Isoxanthopterin

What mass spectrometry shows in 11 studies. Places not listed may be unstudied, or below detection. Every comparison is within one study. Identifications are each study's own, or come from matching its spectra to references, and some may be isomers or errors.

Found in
  feces (Homo sapiens)	3 studies
  urine (Homo sapiens)	3 studies
  mother bulb (Corydalis yanhusuo)	1 study
  son bulb (Corydalis yanhusuo)	1 study
  head (Drosophila melanogaster)	1 study
  larva (Duponchelia fovealis)	1 study
  larva (Duponchelia fovealis with Beauveria bassiana)	1 study
  jejunum lumen (Homo sapiens)	1 study
  juvenile (Metacarcinus magister)	1 study

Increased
  mother bulbs of field-grown Corydalis yanhusuo | maturity period vs expansion period | 1.9x (n=3)

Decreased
  feces of infants and young children | age 24 months vs birth | 4.6x (n=40)
  heads of adult Drosophila melanogaster | glial Ak1 knockdown vs control | 1.6x (n=3)